PAFAH1B2 – Platelet-activating factor acetylhydrolase IB subunit alpha2, Felis catus [M3XFC9]

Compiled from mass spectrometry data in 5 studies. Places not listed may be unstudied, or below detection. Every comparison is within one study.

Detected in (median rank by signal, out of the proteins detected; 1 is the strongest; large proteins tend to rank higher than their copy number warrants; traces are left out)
oocytes | no. 300 of 3200 (1 study)
brain | no. 330 of 1300 (1 study)
connective tissue | no. 480 of 1800 (1 study)
blood serum | no. 650 of 1600 (1 study)
renal medulla | no. 1100 of 2400 (1 study)